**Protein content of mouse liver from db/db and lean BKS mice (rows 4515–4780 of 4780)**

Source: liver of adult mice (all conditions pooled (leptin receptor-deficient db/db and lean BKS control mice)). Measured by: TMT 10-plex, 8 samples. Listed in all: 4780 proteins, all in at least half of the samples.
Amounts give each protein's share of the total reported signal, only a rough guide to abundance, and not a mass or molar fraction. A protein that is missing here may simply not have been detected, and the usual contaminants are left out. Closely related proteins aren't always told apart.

Gene	Abundance (ppm)
Zyg11b	15
Htt	15
Zc3hc1	15
Pstk	15
Tppp	15
Rp2	15
Ptgfrn	15
Utp11	15
Acp2	15
Col6a6	15
Nf1	15
Sbno1	14
Nucb2	14
Vps37b	14
Polr3c	14
Zfand1	14
Zhx1	14
Fhl3	14
Gltp	14
Ugt1a2	14
Fcn1	14
Ercc2	14
Gnl3	14
Slc30a10	14
Srpk1	14
Vav1	14
Pkn2	14
Mpdu1	14
Mief1	14
Sco2	14
Mrps24	14
Zswim8	14
Arl6ip1	14
Pstpip2	14
Rab17	14
Prg4	14
Chtop	14
Synm	14
Rarres2	14
Ube2o	14
Prc1	14
Hdac6	14
Ptprk	14
Clasp2	14
Mbd2	14
Slc30a1	14
Tacc2	14
Strip1/Strip2	14
Smad1/Smad5	14
Tubgcp2	14
Fgd6	14
Rnaseh2c	14
Myof	14
Cel	13
Ugt1a7	13
Rcn3	13
Znf598	13
Apbb1ip	13
Mtr	13
Adat1	13
Wwp2	13
Glrx2	13
Emc10	13
Sdc1	13
Polr2d	13
Surf6	13
Slc38a10	13
Adap2	13
Cdk18/Cdk16/Cdk17	13
Cnpy4	13
Exosc4	13
Pex7	13
Sirpa	13
H1-2	13
Qtrt1	13
Gpaa1	13
Tbck	13
Mrpl14	12
Trim2	12
Inppl1	12
Twnk	12
Patj	12
Cwc27	12
Fmr1	12
Cyth1/Cyth3/Cyth2	12
Wdr18	12
Dcaf1	12
Prxl2b	12
Tbk1	12
Psd3	12
Bcar1/Nedd9	12
Ppp6r2	12
Ppic	12
Lzts3	12
Fbln1	12
Atxn3	12
Crebbp	12
Marchf5	12
Gpn3	12
Nhsl3	12
Dap	12
Cnn1	12
Renbp	12
Ncald	11
Top1mt	11
Hdac1	11
Il1r1	11
Lbp	11
Apcs	11
Pxk	11
Orm2	11
Tspo	11
Dmxl1	11
Notch2/Notch3	11
Tbcc	11
Dis3l	11
Zmiz1	11
Ahcyl2	11
Mrps18a	11
Kptn	11
Plin4	11
Uqcr10	11
Clasp1	11
Ell	11
Tgfb1i1	11
Mst1	10
Syngr2	10
Gimd1	10
Usp25	10
Tomm20	10
Map3k2	9.9
Map3k5	9.9
Inpp5d	9.7
Oard1	9.7
Cnot10	9.7
Marchf6	9.6
Fbxo21	9.5
Ccnk	9.5
Chchd2	9.4
Wdtc1	9.4
Dalrd3	9.4
Minpp1	9.4
Tmem53	9.3
Lpcat2	9.3
Rfc3	9.2
Mtmr9	9.2
Mblac2	9.2
Pex11a	9.1
Arhgef37	9
Wdr24	9
Kif13a	9
Kdm3b	9
Rpp30	9
Pigk	8.9
Phka1	8.9
Rnase4	8.9
Zfp37/Znf431	8.7
Hspa12b	8.7
Mapk8	8.6
Neu1	8.6
Hck	8.5
Arid1a	8.4
Sfswap	8.4
Guf1	8.4
Cggbp1	8.4
Irf2bpl	8.4
Cyp2s1	8.4
Sh2b1	8.4
Sin3a	8.3
Epm2a	8.3
Stard13	8.3
Agap3	8.2
Slc17a5	8.2
Smtn	8.2
Tmem41b	8.2
Mterf4	8.1
Lmcd1	8.1
Ppil3	8
Zkscan3	8
Nr1h4	7.9
Itfg1	7.9
Cdkn1b	7.8
Grk2	7.8
Trappc9	7.7
Ube2q1	7.7
Morf4l1	7.7
Rtp3	7.6
Pus1	7.5
Psmf1	7.5
Klhdc10	7.3
Srp14	7.2
Cd151	7.1
Chpt1	7.1
Ccny	7
Ppig	7
Ifit3	7
Champ1	6.9
Alpl	6.7
Mink1	6.7
Snx33	6.6
Lsm8	6.4
Toe1	6.4
Ssr2	6.4
Igfbp7	6.4
Poglut1	6.3
Pdia2	6.3
Fastkd5	6.2
Dock7	6.2
Ric1	6.2
Col12a1	5.9
Brd4	5.9
Ephb4	5.7
Dbr1	5.7
Cadm3	5.5
Rnf31	5.5
Fbxo38	5.4
Creb3l3	5.4
Mon1a	5.3
Atrx	5.2
Usp46	5.2
Bin3	5.1
Tcea3	4.9
Pih1d1	4.9
Psmd10	4.9
Myo7a	4.7
Golga1	4.7
Chmp1a	4.7
Efemp1	4.6
Pld1	4.6
Tbl1xr1	4.6
Hk3	4.6
Gprin3	4.5
Nup62	4.4
Fam20a	4.4
Smyd5	4.4
Parp10	4.2
Zbtb7b	4
Slc39a14	3.9
Emilin1	3.7
Med12	3.5
Pinx1	3.5
Znf12	3.4
Repin1	3.4
Lad1	3.2
Mgrn1/Rnf157	3.2
Lmf2	3.2
Mtfr1l	3.2
Usp34	3.1
Slc25a28	3
Stk11	3
Nhp2	2.8
Gjb2	2.7
Cbr3	2.5
Rrp12	2.5
Brd2	2.4
Chka	2.4
Dtnbp1	2.1
Onecut3/Onecut1/Onecut2	2.1
Aagab	2.1
Casp9	1.8
Nbeal2	1.6
Pkp4	1.6
Tes	1.4
Trim65	1.1
Ripk3	1
Gtf3c1	0.66